# Whole-cell proteome of human SUM159 breast cancer cells under DMSO vehicle control [1-218 of 7198]

SUM159 is a human triple-negative breast cancer cell line with mesenchymal-like features, grown here in F-12 medium with serum, hydrocortisone and insulin. These cells received only DMSO, the solvent for SHP099. SHP099 is an allosteric inhibitor of the tyrosine phosphatase SHP2, which relays growth-factor signals into the RAS–MAPK pathway, and the study tested whether SHP2 controls release of the cytokine IL-8. The whole-cell lysate was digested and measured with isobaric tags.

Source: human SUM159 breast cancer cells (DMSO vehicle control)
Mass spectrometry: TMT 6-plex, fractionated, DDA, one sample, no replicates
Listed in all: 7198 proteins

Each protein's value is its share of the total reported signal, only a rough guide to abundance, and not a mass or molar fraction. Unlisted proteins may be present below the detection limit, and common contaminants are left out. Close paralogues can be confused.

Neuroblast differentiation-associated protein AHNAK (AHNAK) [Q09666]: 0.94%; Myosin-9 (MYH9) [P35579]: 0.92%; Vimentin (VIM) [P08670]: 0.67%; Plectin (PLEC) [Q15149]: 0.62%; Heat shock protein HSP 90-beta (HSP90AB1) [P08238]: 0.53%; Heat shock cognate 71 kDa protein (HSPA8) [P11142]: 0.45%; Elongation factor 2 (EEF2) [P13639]: 0.43%; Filamin-A (FLNA) [P21333]: 0.42%; Alpha-enolase (ENO1) [P06733]: 0.41%; 60 kDa heat shock protein, mitochondrial (HSPD1) [P10809]: 0.4%; Elongation factor 1-alpha 1 (EEF1A1) [P68104]: 0.38%; Cytoplasmic dynein 1 heavy chain 1 (DYNC1H1) [Q14204]: 0.3%; Nucleolin (NCL) [P19338]: 0.28%; Histone H4 (H4C1) [P62805]: 0.28%; DNA-dependent protein kinase catalytic subunit (PRKDC) [P78527]: 0.28%; Alpha-actinin-4 (ACTN4) [O43707]: 0.27%; Stress-70 protein, mitochondrial (HSPA9) [P38646]: 0.27%; Prelamin-A/C (LMNA) [P02545]: 0.27%; Endoplasmic reticulum chaperone BiP (HSPA5) [P11021]: 0.26%; Glyceraldehyde-3-phosphate dehydrogenase (GAPDH) [P04406]: 0.25%.
Heat shock protein HSP 90-alpha (HSP90AA1) [P07900]: 0.24%; Tubulin alpha chain (TUBA1C) [F5H5D3]: 0.24%; Keratin, type II cytoskeletal 8 (KRT8) [P05787]: 0.23%; Filamin-B (FLNB) [O75369]: 0.23%; Keratin, type I cytoskeletal 18 (KRT18) [P05783]: 0.23%; Nucleophosmin (NPM1) [P06748]: 0.23%; Pyruvate kinase PKM (PKM) [P14618]: 0.23%; Microtubule-associated protein (MAP4) [E7EVA0]: 0.23%; Annexin A2 (ANXA2) [P07355]: 0.22%; Tubulin beta chain (TUBB) [P07437]: 0.21%; Talin-1 (TLN1) [Q9Y490]: 0.21%; Moesin (MSN) [P26038]: 0.21%; Spectrin alpha chain, non-erythrocytic 1 (SPTAN1) [A0A0D9SGF6]: 0.21%; L-lactate dehydrogenase A chain (LDHA) [P00338]: 0.2%; Endoplasmin (HSP90B1) [P14625]: 0.19%; Eukaryotic translation initiation factor 3 subunit A (EIF3A) [Q14152]: 0.19%; Leucine-rich PPR motif-containing protein, mitochondrial (LRPPRC) [P42704]: 0.19%; Peptidyl-prolyl cis-trans isomerase A (PPIA) [P62937]: 0.18%; Stress-induced-phosphoprotein 1 (STIP1) [P31948]: 0.18%; Proliferation marker protein Ki-67 (MKI67) [P46013]: 0.18%.
Myoferlin (MYOF) [Q9NZM1]: 0.18%; Heterogeneous nuclear ribonucleoproteins A2/B1 (HNRNPA2B1) [P22626]: 0.18%; Nucleolar RNA helicase 2 (DDX21) [Q9NR30]: 0.17%; ATP synthase F(1) complex subunit alpha, mitochondrial (ATP5F1A) [P25705]: 0.17%; Spectrin beta chain, non-erythrocytic 1 (SPTBN1) [Q01082]: 0.17%; Fatty acid synthase (FASN) [P49327]: 0.16%; Bifunctional glutamate/proline--tRNA ligase (EPRS1) [P07814]: 0.16%; Transketolase (TKT) [P29401]: 0.16%; T-complex protein 1 subunit theta (CCT8) [P50990]: 0.16%; Large ribosomal subunit protein uL4 (RPL4) [P36578]: 0.16%; Protein disulfide-isomerase (P4HB) [P07237]: 0.16%; Phosphoglycerate kinase 1 (PGK1) [P00558]: 0.16%; Histone H2B type 1-J (H2BC11) [P06899]: 0.16%; Nucleoside diphosphate kinase (NME1-NME2) [Q32Q12]: 0.15%; Clathrin heavy chain 1 (CLTC) [Q00610]: 0.15%; Protein disulfide-isomerase A3 (PDIA3) [P30101]: 0.15%; Keratin, type II cytoskeletal 7 (KRT7) [P08729]: 0.15%; Eukaryotic initiation factor 4A-I (EIF4A1) [P60842]: 0.15%; Glucose-6-phosphate isomerase (GPI) [A0A0A0MTS2]: 0.15%; L-lactate dehydrogenase B chain (LDHB) [P07195]: 0.15%.
E3 SUMO-protein ligase RanBP2 (RANBP2) [P49792]: 0.15%; Calreticulin (CALR) [P27797]: 0.15%; Heterogeneous nuclear ribonucleoprotein K (HNRNPK) [P61978]: 0.15%; Heat shock 70 kDa protein 4 (HSPA4) [P34932]: 0.14%; SERPINE1 mRNA-binding protein 1 (SERBP1) [Q8NC51]: 0.14%; Histone H3.3 (H3-3A) [P84243]: 0.14%; Plastin-2 (LCP1) [P13796]: 0.14%; Calnexin (CANX) [P27824]: 0.14%; Nucleoprotein TPR (TPR) [P12270]: 0.14%; Heat shock 70 kDa protein 1B (HSPA1B) [A0A0G2JIW1]: 0.14%; Ras GTPase-activating-like protein IQGAP1 (IQGAP1) [P46940]: 0.14%; Microtubule-associated protein 1B (MAP1B) [P46821]: 0.14%; Eukaryotic translation initiation factor 4B (EIF4B) [E7EX17]: 0.14%; Tropomyosin alpha-3 chain (TPM3) [A0A087WWU8]: 0.14%; Heat shock protein 105 kDa (HSPH1) [Q92598]: 0.14%; Stalled ribosome sensor GCN1 (GCN1) [Q92616]: 0.13%; Vinculin (VCL) [P18206]: 0.13%; DNA topoisomerase 2-alpha (TOP2A) [P11388]: 0.13%; Small ribosomal subunit protein eS4, X isoform (RPS4X) [P62701]: 0.13%; 14-3-3 protein zeta/delta (YWHAZ) [P63104]: 0.13%.
Heterogeneous nuclear ribonucleoprotein M (HNRNPM) [P52272]: 0.13%; Staphylococcal nuclease domain-containing protein 1 (SND1) [Q7KZF4]: 0.13%; Eukaryotic translation initiation factor 4 gamma 1 (EIF4G1) [Q04637]: 0.13%; Ubiquitin-like modifier-activating enzyme 1 (UBA1) [P22314]: 0.13%; Heterogeneous nuclear ribonucleoprotein U (HNRNPU) [Q00839]: 0.13%; T-complex protein 1 subunit beta (CCT2) [P78371]: 0.13%; Fructose-bisphosphate aldolase A (ALDOA) [P04075]: 0.12%; Small ribosomal subunit protein uS3 (RPS3) [P23396]: 0.12%; ATP-citrate synthase (ACLY) [P53396]: 0.12%; Ribosome-binding protein 1 (RRBP1) [Q9P2E9]: 0.12%; X-ray repair cross-complementing protein 5 (XRCC5) [P13010]: 0.12%; Heterogeneous nuclear ribonucleoprotein A1 (HNRNPA1) [P09651]: 0.12%; Probable ATP-dependent RNA helicase DDX5 (DDX5) [J3KTA4]: 0.12%; ATP synthase F(1) complex subunit beta, mitochondrial (ATP5F1B) [P06576]: 0.12%; T-complex protein 1 subunit gamma (CCT3) [P49368]: 0.12%; Transitional endoplasmic reticulum ATPase (VCP) [P55072]: 0.12%; X-ray repair cross-complementing protein 6 (XRCC6) [P12956]: 0.12%; ATP-dependent RNA helicase DDX3X (DDX3X) [O00571]: 0.11%; T-complex protein 1 subunit epsilon (CCT5) [P48643]: 0.11%; FACT complex subunit SPT16 (SUPT16H) [Q9Y5B9]: 0.11%.
Small ribosomal subunit protein eS19 (RPS19) [P39019]: 0.11%; Tropomyosin alpha-4 chain (TPM4) [P67936]: 0.11%; Polyadenylate-binding protein 1 (PABPC1) [P11940]: 0.11%; Protein disulfide-isomerase A4 (PDIA4) [P13667]: 0.11%; Adenylyl cyclase-associated protein 1 (CAP1) [Q01518]: 0.11%; Small ribosomal subunit protein uS4 (RPS9) [P46781]: 0.11%; Splicing factor, proline- and glutamine-rich (SFPQ) [P23246]: 0.11%; NAD(P) transhydrogenase, mitochondrial (NNT) [Q13423]: 0.11%; T-complex protein 1 subunit alpha (TCP1) [P17987]: 0.11%; U5 small nuclear ribonucleoprotein 200 kDa helicase (SNRNP200) [O75643]: 0.11%; Large ribosomal subunit protein uL18 (RPL5) [P46777]: 0.11%; Interleukin enhancer-binding factor 3 (ILF3) [Q12906]: 0.11%; Large ribosomal subunit protein uL3 (RPL3) [P39023]: 0.1%; Fatty acid-binding protein 5 (FABP5) [Q01469]: 0.1%; Calmodulin (CALM2) [E7EMB3]: 0.1%; Lamin-B1 (LMNB1) [P20700]: 0.1%; Ezrin (EZR) [E7EQR4]: 0.1%; N-alpha-acetyltransferase 15, NatA auxiliary subunit (NAA15) [A0A0B4J1W3]: 0.1%; ATP-dependent RNA helicase A (DHX9) [Q08211]: 0.1%; Microtubule-actin cross-linking factor 1, isoforms 1/2/3/4/5 (MACF1) [Q9UPN3]: 0.1%.
Profilin-1 (PFN1) [P07737]: 0.1%; Cytoskeleton-associated protein 5 (CKAP5) [Q14008]: 0.1%; Y-box-binding protein 1 (YBX1) [P67809]: 0.1%; Heterogeneous nuclear ribonucleoproteins C1/C2 (HNRNPC) [P07910]: 0.1%; Malate dehydrogenase, mitochondrial (MDH2) [P40926]: 0.1%; Bifunctional purine biosynthesis protein ATIC (ATIC) [P31939]: 0.1%; Alpha-actinin-1 (ACTN1) [P12814]: 0.1%; Eukaryotic translation initiation factor 5B (EIF5B) [O60841]: 0.1%; Peptidyl-prolyl cis-trans isomerase B (PPIB) [P23284]: 0.1%; Nuclear mitotic apparatus protein 1 (NUMA1) [Q14980]: 0.1%; Dolichyl-diphosphooligosaccharide--protein glycosyltransferase subunit 1 (RPN1) [P04843]: 0.1%; Lupus La protein (SSB) [P05455]: 0.1%; Annexin A5 (ANXA5) [P08758]: 0.1%; Heterogeneous nuclear ribonucleoprotein Q (SYNCRIP) [O60506]: 0.1%; C-1-tetrahydrofolate synthase, cytoplasmic (MTHFD1) [P11586]: 0.1%; Hexokinase-1 (HK1) [P19367]: 0.099%; Cofilin-1 (CFL1) [E9PK25]: 0.099%; High density lipoprotein binding protein (Vigilin), isoform CRA_a (HDLBP) [A0A024R4E5]: 0.099%; Trifunctional enzyme subunit alpha, mitochondrial (HADHA) [P40939]: 0.098%; Small ribosomal subunit protein eS1 (RPS3A) [P61247]: 0.098%.
T-complex protein 1 subunit delta (CCT4) [P50991]: 0.098%; Proliferation-associated protein 2G4 (PA2G4) [Q9UQ80]: 0.097%; Isoleucine--tRNA ligase, cytoplasmic (IARS1) [P41252]: 0.096%; Transgelin-2 (TAGLN2) [P37802]: 0.095%; Nesprin-2 (SYNE2) [Q8WXH0]: 0.095%; T-complex protein 1 subunit eta (CCT7) [Q99832]: 0.095%; (Bos taurus) similar to alpha-2-macroglobulin isoform 1 (ENSEMBL:ENSBTAP00000024146): 0.094%; Myosin light polypeptide 6 (MYL6) [G3V1V0]: 0.094%; Leucine--tRNA ligase, cytoplasmic (LARS1) [Q9P2J5]: 0.093%; Histone H2A (A0A0U1RRH7): 0.093%; Treacle protein (TCOF1) [Q13428]: 0.093%; Triosephosphate isomerase (TPI1) [P60174]: 0.093%; Pre-mRNA-processing-splicing factor 8 (PRPF8) [Q6P2Q9]: 0.093%; Caldesmon (CALD1) [Q05682]: 0.092%; Annexin A1 (ANXA1) [P04083]: 0.092%; Alanine--tRNA ligase, cytoplasmic (AARS1) [P49588]: 0.092%; Multifunctional protein CAD (CAD) [P27708]: 0.092%; Early endosome antigen 1 (EEA1) [Q15075]: 0.091%; Small ribosomal subunit protein uS5 (RPS2) [P15880]: 0.091%; Structural maintenance of chromosomes protein 1A (SMC1A) [Q14683]: 0.091%.
Tenascin (TNC) [P24821]: 0.09%; Calpastatin (CAST) [P20810]: 0.09%; Poly [ADP-ribose] polymerase 1 (PARP1) [P09874]: 0.09%; Cullin-associated NEDD8-dissociated protein 1 (CAND1) [Q86VP6]: 0.09%; Chromodomain-helicase-DNA-binding protein 4 (CHD4) [Q14839]: 0.089%; Protein PRRC2C (PRRC2C) [Q9Y520]: 0.089%; Peptidyl-prolyl cis-trans isomerase FKBP5 (FKBP5) [Q13451]: 0.088%; Heat shock protein 75 kDa, mitochondrial (TRAP1) [Q12931]: 0.088%; Arginine--tRNA ligase, cytoplasmic (RARS1) [P54136]: 0.088%; Elongation factor Tu, mitochondrial (TUFM) [P49411]: 0.088%; High mobility group protein B1 (HMGB1) [P09429]: 0.088%; Aldo-keto reductase family 1 member B1 (AKR1B1) [P15121]: 0.087%; Protein S100-A6 (S100A6) [P06703]: 0.087%; Peptidyl-prolyl cis-trans isomerase FKBP4 (FKBP4) [Q02790]: 0.087%; Small ribosomal subunit protein RACK1 (RACK1) [P63244]: 0.085%; 26S proteasome non-ATPase regulatory subunit 2 (PSMD2) [Q13200]: 0.085%; Elongation factor 1-delta (EEF1D) [E9PRY8]: 0.085%; Sodium/potassium-transporting ATPase subunit alpha-1 (ATP1A1) [P05023]: 0.085%; Sarcoplasmic/endoplasmic reticulum calcium ATPase 2 (ATP2A2) [P16615]: 0.085%; Far upstream element-binding protein 1 (FUBP1) [Q96AE4]: 0.085%.
14-3-3 protein epsilon (YWHAE) [P62258]: 0.085%; Rab GDP dissociation inhibitor beta (GDI2) [P50395]: 0.084%; Heterogeneous nuclear ribonucleoprotein A3 (HNRNPA3) [P51991]: 0.084%; Matrin-3 (MATR3) [A8MXP9]: 0.084%; Structural maintenance of chromosomes protein 3 (SMC3) [Q9UQE7]: 0.083%; Large ribosomal subunit protein eL6 (RPL6) [Q02878]: 0.083%; Nuclear autoantigenic sperm protein (NASP) [P49321]: 0.083%; Aminopeptidase N (ANPEP) [P15144]: 0.082%; Peroxiredoxin-1 (PRDX1) [Q06830]: 0.081%; Poly(rC)-binding protein 1 (PCBP1) [Q15365]: 0.081%; Kinectin (KTN1) [Q86UP2]: 0.081%; Myb-binding protein 1A (MYBBP1A) [Q9BQG0]: 0.08%; DNA topoisomerase 1 (TOP1) [P11387]: 0.08%; AP-2 complex subunit beta (AP2B1) [P63010]: 0.08%; Bifunctional phosphoribosylaminoimidazole carboxylase/phosphoribosylaminoimidazole succinocarboxamide synthetase (PAICS) [P22234]: 0.08%; Small ribosomal subunit protein eS8 (RPS8) [P62241]: 0.079%; Large ribosomal subunit protein eL13 (RPL13) [P26373]: 0.079%; Histone H1.3 (H1-3) [P16402]: 0.079%; Cold shock domain-containing protein E1 (CSDE1) [O75534]: 0.079%; Small ribosomal subunit protein uS17 (RPS11) [P62280]: 0.079%.
Inosine-5'-monophosphate dehydrogenase 2 (IMPDH2) [P12268]: 0.079%; Eukaryotic translation initiation factor 3 subunit C (EIF3C) [Q99613]: 0.079%; Nuclear pore complex protein Nup93 (NUP93) [Q8N1F7]: 0.078%; Exportin-2 (CSE1L) [P55060]: 0.078%; Large ribosomal subunit protein uL30 (RPL7) [P18124]: 0.078%; RNA cytosine C(5)-methyltransferase NSUN2 (NSUN2) [Q08J23]: 0.078%; Eukaryotic translation initiation factor 2 subunit 2 (EIF2S2) [P20042]: 0.078%; Non-selective voltage-gated ion channel VDAC1 (VDAC1) [P21796]: 0.077%; Large ribosomal subunit protein P2 (RPLP2) [P05387]: 0.077%; Transcription intermediary factor 1-beta (TRIM28) [Q13263]: 0.077%; Kinesin-1 heavy chain (KIF5B) [P33176]: 0.076%; Heat shock protein beta-1 (HSPB1) [P04792]: 0.076%; Protein AHNAK2 (AHNAK2) [Q8IVF2]: 0.076%; Dystonin (DST) [Q03001]: 0.076%; Large ribosomal subunit protein uL1 (RPL10A) [P62906]: 0.076%; Splicing factor 3B subunit 1 (SF3B1) [O75533]: 0.075%; Elongation factor 1-gamma (EEF1G) [P26641]: 0.075%; Coronin-1C (CORO1C) [Q9ULV4]: 0.075%.

Large cytoskeletal and scaffold proteins (AHNAK, non-muscle myosin-9, plectin, filamins) rank highest, alongside chaperones, glycolytic enzymes and translation factors, as is usual for cultured cells. Vimentin is among the most abundant proteins while keratins 8 and 18 are also well represented, fitting the mixed mesenchymal and epithelial character of this line. Ki-67 ranks high, consistent with actively dividing cultures. Values are each protein's share of the summed signal, not absolute amounts.